Sus scrofa 40S ribosomal protein S6 (RPS6)

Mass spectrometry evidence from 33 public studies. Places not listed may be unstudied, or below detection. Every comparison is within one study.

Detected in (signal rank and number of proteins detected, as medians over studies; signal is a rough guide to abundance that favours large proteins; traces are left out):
pancreatic ductal organoids; #120 of 8300 (1 study)
pancreas; #180 of 6500 (2 studies, 54 to 300)
IPEC-J2 cells (Sus scrofa with Salmonella enterica); #140 of 2100 (1 study)
IPEC-J2 cells; #150 of 2000 (1 study)
duodenum; #210 of 3500 (1 study)
cecum; #220 of 3500 (1 study)
distal colon; #220 of 3200 (1 study)
proximal colon; #260 of 3500 (1 study)
articular cartilage; #100 of 520 (1 study)
jejunum; #270 of 3500 (1 study)
peripheral blood mononuclear cells; #240 of 2800 (1 study)
stomach pylorus; #260 of 3000 (1 study)
liver; #330 of 3700 (2 studies, 180 to 480)
jejunum (Sus scrofa domesticus with Porcine epidemic diarrhea virus); #240 of 1300 (1 study)
breast; #370 of 2200 (1 study)
jejunum; #290 of 1300 (1 study)
left ventricle; #580 of 5000 (1 study)
airway leukocytes; #420 of 2400 (1 study)
granulosa cells; #530 of 3700 (2 studies, 270 to 780)
skeletal muscle; #490 of 3000 (1 study)
ileum; #520 of 3300 (1 study)
longissimus dorsi muscle; #680 of 5100 (1 study)
heart; #470 of 2400 (1 study)
left atrium; #740 of 5200 (1 study)
right ventricle; #770 of 5000 (1 study)
lung; #740 of 4600 (1 study)
right atrium; #810 of 5200 (1 study)
small intestine submucosa; #420 of 1300 (1 study)
heart left ventricle; #700 of 3500 (1 study)
endometrium; #860 of 5100 (1 study)
anterior pituitary cells; #1000 of 6400 (1 study)
bladder urothelium; #310 of 490 (1 study)
artery; #640 of 2100 (1 study)
lung; #980 of 4200 (2 studies, 480 to 1500)
stomach fundus; #950 of 2400 (1 study)
caudate nucleus; #1400 of 5100 (1 study)
vocal fold; #810 of 1600 (1 study)
heart; #780 of 1400 (1 study)
oocytes; #920 of 1700 (1 study)
cerebral cortex; #1500 of 4600 (1 study)
lung upper lobe; #1400 of 2900 (1 study)
kidney; #1500 of 3300 (1 study)
fermented sausage (Sus scrofa with Lactococcus lactis); #1200 of 1900 (1 study)
lung lower lobe; #1700 of 3200 (1 study)

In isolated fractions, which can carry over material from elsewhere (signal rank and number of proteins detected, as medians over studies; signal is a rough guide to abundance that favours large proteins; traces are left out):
liver, microsomes; #100 of 1800 (1 study)
small intestine, extracellular matrix; #170 of 700 (1 study)